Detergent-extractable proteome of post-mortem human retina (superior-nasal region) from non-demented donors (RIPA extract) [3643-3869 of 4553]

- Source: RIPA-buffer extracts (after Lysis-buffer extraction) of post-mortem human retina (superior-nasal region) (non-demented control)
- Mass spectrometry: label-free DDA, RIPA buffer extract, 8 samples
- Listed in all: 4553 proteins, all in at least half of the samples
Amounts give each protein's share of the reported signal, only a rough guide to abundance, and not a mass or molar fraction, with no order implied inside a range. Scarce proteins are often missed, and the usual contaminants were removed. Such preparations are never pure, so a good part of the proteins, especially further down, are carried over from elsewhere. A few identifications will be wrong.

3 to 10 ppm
ATP-binding cassette sub-family F member 1 (ABCF1): annotated in: cytoplasm and nucleus; Aggrecan core protein (ACAN): annotated in: secreted and extracellular space; Adenosine deaminase (ADA): annotated in: cell membrane and cell junction; All-trans-retinol dehydrogenase [NAD(+)] ADH1B (ADH1B): annotated in: cytoplasm; Acireductone dioxygenase (ADI1): annotated in: cytoplasm and nucleus; Aldehyde dehydrogenase X, mitochondrial (ALDH1B1): annotated in: mitochondrion; GDP-Man:Man(3)GlcNAc(2)-PP-Dol alpha-1,2-mannosyltransferase (ALG11): annotated in: endoplasmic reticulum; Dol-P-Man:Man(7)GlcNAc(2)-PP-Dol alpha-1,6-mannosyltransferase (ALG12): annotated in: endoplasmic reticulum; AMP deaminase 3 (AMPD3); Rabankyrin-5 (ANKFY1): annotated in: cytoplasm and endosome membrane; Ankyrin repeat domain-containing protein 33B (ANKRD33B); Amyloid-beta A4 precursor protein-binding family A member 1 (APBA1): annotated in: cytoplasm and perinuclear region; Adenomatous polyposis coli protein (APC): annotated in: cell junction and adherens junction; AT-rich interactive domain-containing protein 1A (ARID1A): annotated in: nucleus; ADP-ribosylation factor-like protein 1 (ARL1): annotated in: Golgi and membrane; Ubiquitin-like modifier-activating enzyme ATG7 (ATG7): annotated in: cytoplasm and preautophagosomal structure; ATP synthase F(0) complex subunit k, mitochondrial (ATP5MK): annotated in: mitochondrion.
Probable phospholipid-transporting ATPase IIA (ATP9A): annotated in: early endosome membrane and recycling endosome membrane; Ataxin-10 (ATXN10): annotated in: cytoplasm and perinuclear region; BBSome complex member BBS2 (BBS2): annotated in: cell projection and cilium membrane; Polycomb complex protein BMI-1 (BMI1): annotated in: nucleus and cytoplasm; Serine/threonine-protein kinase B-raf (BRAF): annotated in: nucleus and cytoplasm; Protein C10 (C12orf57): annotated in: cytoplasm; Complement component C6 (C6): annotated in: secreted and target cell membrane; Caspase recruitment domain-containing protein 19 (CARD19): annotated in: nucleus and endoplasmic reticulum; Cocaine- and amphetamine-regulated transcript protein (CARTPT): annotated in: secreted; Coiled-coil domain-containing protein 86 (CCDC86): annotated in: nucleus and chromosome; Lymphocyte function-associated antigen 3 (CD58): annotated in: cell membrane; Craniofacial development protein 1 (CFDP1): annotated in: chromosome and centromere; Complement factor H-related protein 2 (CFHR2): annotated in: secreted; H(+)/Cl(-) exchange transporter 3 (CLCN3): annotated in: early endosome membrane and late endosome membrane; C-type lectin domain family 2 member L (CLEC2L): annotated in: membrane; Cx9C motif-containing protein 4 (CMC4): annotated in: mitochondrion; Nuclear envelope phosphatase-regulatory subunit 1 (CNEP1R1): annotated in: nucleus and cytoplasm.
Collagen alpha-3(IX) chain (COL9A3): annotated in: secreted and extracellular space; Casein kinase II subunit alpha' (CSNK2A2): annotated in: nucleus and cytoplasm; Di-N-acetylchitobiase (CTBS): annotated in: lysosome; Probable ATP-dependent RNA helicase DDX46 (DDX46): annotated in: nucleus and cajal body; Disco-interacting protein 2 homolog A (DIP2A): annotated in: cell membrane and mitochondrion; DmX-like protein 2 (DMXL2): annotated in: cytoplasmic vesicle and secretory vesicle; Deoxyribonuclease gamma (DNASE1L3): annotated in: nucleus and endoplasmic reticulum; Dolichyldiphosphatase 1 (DOLPP1): annotated in: endoplasmic reticulum; D-aminoacyl-tRNA deacylase 2 (DTD2): annotated in: cytoplasm; Enoyl-CoA hydratase domain-containing protein 3, mitochondrial (ECHDC3): annotated in: mitochondrion; Eukaryotic translation initiation factor 4 gamma 3 (EIF4G3); Endosome/lysosome-associated apoptosis and autophagy regulator family member 2 (ELAPOR2): annotated in: cell membrane; ELAV-like protein 3 (ELAVL3); Ectonucleoside triphosphate diphosphohydrolase 1 (ENTPD1): annotated in: membrane and caveola; Erbin (ERBIN): annotated in: cell junction and hemidesmosome; Junctional adhesion molecule A (F11R): annotated in: cell junction and tight junction; Protein FAM117B (FAM117B).
FERM, ARHGEF and pleckstrin domain-containing protein 1 (FARP1): annotated in: cell membrane and synapse; Fructose-1,6-bisphosphatase isozyme 2 (FBP2): annotated in: cell junction and cytoplasm; High affinity immunoglobulin epsilon receptor subunit gamma (FCER1G): annotated in: cell membrane; Fermitin family homolog 2 (FERMT2): annotated in: cytoplasm and cell cortex; Fibroblast growth factor 2 (FGF2): annotated in: secreted and nucleus; Frataxin, mitochondrial (FXN): annotated in: mitochondrion and cytoplasm; Gamma-aminobutyric acid receptor subunit beta-3 (GABRB3): annotated in: postsynaptic cell membrane and cell membrane; Glutamyl-tRNA(Gln) amidotransferase subunit C, mitochondrial (GATC): annotated in: mitochondrion; ADP-ribosylation factor-binding protein GGA2 (GGA2): annotated in: Golgi and endosome membrane; D-glucuronyl C5-epimerase (GLCE): annotated in: Golgi; Glia maturation factor gamma (GMFG); Golgi phosphoprotein 3 (GOLPH3): annotated in: Golgi and mitochondrion; G-protein coupled receptor family C group 5 member C (GPRC5C): annotated in: cell membrane and cytoplasmic vesicle membrane; Glutathione S-transferase A1 (GSTA1): annotated in: cytoplasm; Glutathione S-transferase A4 (GSTA4): annotated in: cytoplasm; Hemoglobin subunit epsilon (HBE1); Putative heat shock protein HSP 90-beta 4 (HSP90AB4P): annotated in: cytoplasm.
Potassium voltage-gated channel subfamily V member 2 (KCNV2): annotated in: cell membrane; LYR motif-containing protein 4 (LYRM4): annotated in: mitochondrion and nucleus; Melanoma-associated antigen D2 (MAGED2); Tyrosine-protein kinase Mer (MERTK): annotated in: cell membrane; Microfibrillar-associated protein 2 (MFAP2): annotated in: secreted and extracellular space; Microfibrillar-associated protein 3-like (MFAP3L): annotated in: cell membrane and nucleus; Multiple PDZ domain protein (MPDZ): annotated in: cell membrane and apical cell membrane; Metallophosphoesterase MPPED2 (MPPED2); Myosin phosphatase Rho-interacting protein (MPRIP): annotated in: cytoplasm and cytoskeleton; Large ribosomal subunit protein uL15m (MRPL15): annotated in: mitochondrion; Large ribosomal subunit protein mL37 (MRPL37): annotated in: mitochondrion; Large ribosomal subunit protein bL9m (MRPL9): annotated in: mitochondrion; Small ribosomal subunit protein mS23 (MRPS23): annotated in: mitochondrion; Methionine-R-sulfoxide reductase B3 (MSRB3): annotated in: endoplasmic reticulum and mitochondrion; Mitotic-spindle organizing protein 2B (MZT2B): annotated in: cytoplasm and cytoskeleton; NCK-interacting protein with SH3 domain (NCKIPSD): annotated in: nucleus; Nuclear receptor coactivator 5 (NCOA5): annotated in: nucleus.
Nuclear receptor coactivator 7 (NCOA7): annotated in: nucleus; Complex I intermediate-associated protein 30, mitochondrial (NDUFAF1): annotated in: mitochondrion; Nuclear transcription factor Y subunit gamma (NFYC): annotated in: nucleus; Ninjurin-1 (NINJ1): annotated in: cell membrane and synaptic cell membrane; Nuclear receptor-binding protein (NRBP1): annotated in: cytoplasm and cell cortex; 5'-nucleotidase domain-containing protein 2 (NT5DC2): annotated in: cytoplasm; ADP-ribose pyrophosphatase, mitochondrial (NUDT9): annotated in: mitochondrion; Nuclear pore complex protein Nup214 (NUP214): annotated in: nucleus and nuclear pore complex; Nuclear pore complex protein Nup93 (NUP93): annotated in: nucleus and nuclear pore complex; Inositol polyphosphate 5-phosphatase OCRL (OCRL): annotated in: cytoplasmic vesicle and phagosome membrane; Mimecan (OGN): annotated in: secreted and extracellular space; Noelin-2 (OLFM2): annotated in: secreted and synapse; Oxysterol-binding protein-related protein 9 (OSBPL9): annotated in: late endosome membrane and Golgi; Poly(A) polymerase alpha (PAPOLA): annotated in: cytoplasm and nucleus; PDZ domain-containing protein 8 (PDZD8): annotated in: endoplasmic reticulum; Pyroglutamyl-peptidase 1 (PGPEP1): annotated in: cytoplasm; Peptidase inhibitor 16 (PI16): annotated in: secreted.
Serine/threonine-protein kinase PINK1, mitochondrial (PINK1): annotated in: mitochondrion and cytoplasm; cAMP-dependent protein kinase inhibitor beta (PKIB); Plasmalemma vesicle-associated protein (PLVAP): annotated in: cell membrane and membrane; Mitochondrial-processing peptidase subunit alpha (PMPCA): annotated in: mitochondrion; DNA-directed RNA polymerases I, II, and III subunit RPABC2 (POLR2F): annotated in: nucleus and nucleolus; Serine/threonine-protein phosphatase 2A 56 kDa regulatory subunit delta isoform (PPP2R5D): annotated in: cytoplasm and nucleus; Serine/threonine-protein phosphatase 6 regulatory subunit 2 (PPP6R2): annotated in: cytoplasm; cAMP-dependent protein kinase type I-beta regulatory subunit (PRKAR1B): annotated in: cell membrane; PSME3-interacting protein (PSME3IP1): annotated in: nucleus; Receptor-type tyrosine-protein phosphatase mu (PTPRM): annotated in: cell membrane; Apoptosis-associated speck-like protein containing a CARD (PYCARD): annotated in: cytoplasm and inflammasome; Pyrroline-5-carboxylate reductase 3 (PYCR3): annotated in: cytoplasm; Ras-related protein Rab-27A (RAB27A): annotated in: membrane and melanosome; Rab3 GTPase-activating protein catalytic subunit (RAB3GAP1): annotated in: cytoplasm and endoplasmic reticulum; E3 SUMO-protein ligase RanBP2 (RANBP2): annotated in: nucleus and nuclear pore complex; Ran GTPase-activating protein 1 (RANGAP1): annotated in: cytoplasm and nucleus; Ran guanine nucleotide release factor (RANGRF): annotated in: nucleus and cytoplasm.
Rap1 GTPase-activating protein 1 (RAP1GAP): annotated in: Golgi; Rap1 GTPase-activating protein 2 (RAP1GAP2): annotated in: cytoplasm and perinuclear region; DNA-binding protein RFX5 (RFX5): annotated in: nucleus; Regulator of G-protein signaling 7 (RGS7): annotated in: cytoplasm and cytosol; RIMS-binding protein 2 (RIMBP2): annotated in: cell membrane and synapse; Ribonuclease pancreatic (RNASE1): annotated in: secreted; E3 ubiquitin ligase RNF121 (RNF121): annotated in: endoplasmic reticulum; Protein rogdi homolog (ROGDI): annotated in: nucleus and presynapse; Large ribosomal subunit protein eL21 (RPL21): annotated in: cytoplasm and cytosol; Small COPII coat GTPase SAR1B (SAR1B): annotated in: endoplasmic reticulum and Golgi; Stromal cell-derived factor 2-like protein 1 (SDF2L1): annotated in: endoplasmic reticulum; Selenoprotein H (SELENOH); Selenoprotein W (SELENOW): annotated in: cytoplasm; Semaphorin-4D (SEMA4D): annotated in: cell membrane; Small EDRK-rich factor 2 (SERF2); Splicing factor 3B subunit 6 (SF3B6): annotated in: nucleus; Vesicle transport protein SFT2C (SFT2D3): annotated in: membrane.
Long-chain fatty acid transport protein 4 (SLC27A4): annotated in: endoplasmic reticulum; Zinc transporter ZIP10 (SLC39A10): annotated in: cell membrane and apical cell membrane; Solute carrier family 41 member 3 (SLC41A3): annotated in: mitochondrion; Electrogenic sodium bicarbonate cotransporter 4 (SLC4A5): annotated in: apical cell membrane and basolateral cell membrane; Sodium-dependent multivitamin transporter (SLC5A6): annotated in: cell membrane and apical cell membrane; Sodium/hydrogen exchanger 6 (SLC9A6): annotated in: endosome membrane and recycling endosome membrane; Protein-lysine N-trimethyltransferase SMYD5 (SMYD5): annotated in: cytoplasm; Syntaphilin (SNPH): annotated in: membrane and synapse; SNW domain-containing protein 1 (SNW1): annotated in: nucleus; Transcription factor SOX-2 (SOX2): annotated in: nucleus and cytoplasm; SPARC (SPARC): annotated in: secreted and extracellular space; SH3 and cysteine-rich domain-containing protein 2 (STAC2): annotated in: cytoplasm and cytosol; STAM-binding protein (STAMBP): annotated in: nucleus and membrane; Signal transducer and activator of transcription 1-alpha/beta (STAT1): annotated in: cytoplasm and nucleus; Metalloreductase STEAP4 (STEAP4): annotated in: cell membrane and Golgi; STE20/SPS1-related proline-alanine-rich protein kinase (STK39): annotated in: cytoplasm and nucleus; Spermatid perinuclear RNA-binding protein (STRBP): annotated in: cytoplasm.
Symplekin (SYMPK): annotated in: cytoplasm and cytoskeleton; Synaptopodin-2 (SYNPO2): annotated in: nucleus and cytoplasm; Synergin gamma (SYNRG): annotated in: cytoplasm and Golgi; Tachykinin-3 (TAC3): annotated in: secreted; Translational activator of cytochrome c oxidase 1 (TACO1): annotated in: mitochondrion; Protein TANC2 (TANC2): annotated in: cell projection and dendritic spine; Transcription elongation factor A protein-like 5 (TCEAL5): annotated in: nucleus; Thrombospondin-4 (THBS4): annotated in: endoplasmic reticulum and sarcoplasmic reticulum; THO complex subunit 7 (THOC7): annotated in: cytoplasm and nucleus; Thrombospondin type-1 domain-containing protein 7A (THSD7A): annotated in: cell membrane and cell projection; Mitochondrial import inner membrane translocase subunit Tim8 B (TIMM8B): annotated in: mitochondrion; TLC domain-containing protein 4 (TLCD4): annotated in: membrane; Transducin-like enhancer protein 3 (TLE3): annotated in: nucleus; Mechanosensitive cation channel TMEM63B (TMEM63B): annotated in: cell membrane and endoplasmic reticulum; Meckelin (TMEM67): annotated in: cell membrane and endoplasmic reticulum; Tropomodulin-1 (TMOD1): annotated in: cytoplasm and cytoskeleton; Tumor protein p53-inducible protein 11 (TP53I11): annotated in: membrane.
Trophoblast glycoprotein (TPBG): annotated in: cell membrane; EKC/KEOPS complex subunit TPRKB (TPRKB): annotated in: cytoplasm and cytosol; TRIO and F-actin-binding protein (TRIOBP): annotated in: nucleus and cytoplasm; Multifunctional methyltransferase subunit TRM112-like protein (TRMT112): annotated in: nucleus and nucleoplasm; Tetraspanin-7 (TSPAN7): annotated in: membrane; Tetratricopeptide repeat protein 9C (TTC9C); Thymidine phosphorylase (TYMP); Ubiquitin-like protein 7 (UBL7); Ubiquitin domain-containing protein 2 (UBTD2): annotated in: cytoplasm; Ubiquitin carboxyl-terminal hydrolase 39 (USP39): annotated in: nucleus; Vesicle-associated membrane protein 4 (VAMP4): annotated in: Golgi; Vascular cell adhesion protein 1 (VCAM1): annotated in: cell membrane and secreted; Vacuolar ATPase assembly protein VMA12 (VMA12): annotated in: cytoplasmic vesicle and copi-coated vesicle membrane; Intermembrane lipid transfer protein VPS13C (VPS13C): annotated in: mitochondrion and lipid droplet; Vacuolar protein sorting-associated protein 37A (VPS37A): annotated in: late endosome membrane and nucleus; Vacuolar protein sorting-associated protein 37C (VPS37C): annotated in: late endosome membrane; pre-mRNA 3' end processing protein WDR33 (WDR33): annotated in: nucleus.
DNA repair protein XRCC4 (XRCC4): annotated in: nucleus and chromosome; Zinc finger protein 638 (ZNF638): annotated in: nucleus.

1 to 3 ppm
Rho guanine nucleotide exchange factor 37 (ARHGEF37); Calcium-binding protein 5 (CABP5): annotated in: cytoplasm; Caveolae-associated protein 3 (CAVIN3): annotated in: cytoplasm and membrane; Ceramide kinase (CERK): annotated in: cytoplasm and cell membrane; Coiled-coil-helix-coiled-coil-helix domain-containing protein 5 (CHCHD5): annotated in: mitochondrion; Calponin-2 (CNN2); Contactin-associated protein-like 4 (CNTNAP4): annotated in: presynaptic cell membrane; Collagen alpha-1(IV) chain (COL4A1): annotated in: secreted and extracellular space; Very large A-kinase anchor protein (CRYBG3); DET1- and DDB1-associated protein 1 (DDA1); Eukaryotic translation initiation factor 2A (EIF2A); Endothelial cell-selective adhesion molecule (ESAM): annotated in: cell junction and adherens junction; Exocyst complex component 4 (EXOC4): annotated in: midbody and midbody ring; FAS-associated factor 1 (FAF1): annotated in: nucleus; Insulin-like growth factor-binding protein 7 (IGFBP7): annotated in: secreted; Kinesin-like protein KIF1B (KIF1B): annotated in: cytoplasm and cytoskeleton; Lipopolysaccharide-responsive and beige-like anchor protein (LRBA): annotated in: cell membrane and endoplasmic reticulum; Leucine-rich repeat-containing protein 4C (LRRC4C): annotated in: postsynaptic cell membrane; C-Jun-amino-terminal kinase-interacting protein 3 (MAPK8IP3): annotated in: cytoplasm and Golgi; N-alpha-acetyltransferase 10 (NAA10): annotated in: cytoplasm and nucleus; Nuclear cap-binding protein subunit 2 (NCBP2): annotated in: nucleus and cytoplasm; NELL2-interacting cell ontogeny regulator 1 (NICOL1): annotated in: secreted and cytoplasm; U4/U6 small nuclear ribonucleoprotein Prp4 (PRPF4): annotated in: nucleus; RNA-binding protein with multiple splicing (RBPMS): annotated in: nucleus and cytoplasm; Small ribosomal subunit protein uS19 (RPS15): annotated in: cytoplasm; Pseudouridylate synthase RPUSD2 (RPUSD2); Sodium channel regulatory subunit beta-3 (SCN3B): annotated in: cell membrane.
Protein transport protein Sec24B (SEC24B): annotated in: cytoplasmic vesicle and copii-coated vesicle membrane; Serine/threonine-protein kinase 32C (STK32C); Striatin (STRN): annotated in: cytoplasm and membrane; Synaptotagmin-7 (SYT7): annotated in: cell membrane and presynaptic cell membrane; Tectonin beta-propeller repeat-containing protein 2 (TECPR2); Teneurin-4 (TENM4): annotated in: cell membrane and cell projection; TSC22 domain family protein 2 (TSC22D2); Tetraspanin-14 (TSPAN14): annotated in: cell membrane; Tetratricopeptide repeat protein 7B (TTC7B): annotated in: cytoplasm and cytosol; Splicing factor U2AF 35 kDa subunit (U2AF1): annotated in: nucleus; Ubiquitin carboxyl-terminal hydrolase 9X (USP9X): annotated in: cytoplasm and cytosol.